**TAF7 Transcription initiation factor TFIID subunit 7 in Arabidopsis thaliana [B9DG24]**

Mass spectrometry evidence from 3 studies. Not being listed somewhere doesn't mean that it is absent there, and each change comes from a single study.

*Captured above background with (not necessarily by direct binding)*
  anti-GFP pull-downs from nuclear extracts of induced inflorescences of Arabidopsis thaliana pSPL:SPL-GFP pAP1:AP1-GR ap1 cal plants at 9 days after induction vs nuclear extracts of induced inflorescences of Arabidopsis thaliana pSPL:SPL-GFP pAP1:AP1-GR ap1 cal plants at 9 days after induction | SPL-GFP anti-GFP pull-down vs input | 6.4-fold (n=4)
  biotin-labelled streptavidin pull-downs from transgenic Arabidopsis thaliana seedlings expressing nuclear TurboID-YFP | histone H2B-TurboID pull-down vs nuclear TurboID-YFP control | 4.2-fold (n=3)
  GFP-trap pull-downs from nuclei of Arabidopsis thaliana shoot tissue | AP1 pull-down vs YFP alone | quantified only in AP1 bait (n=3)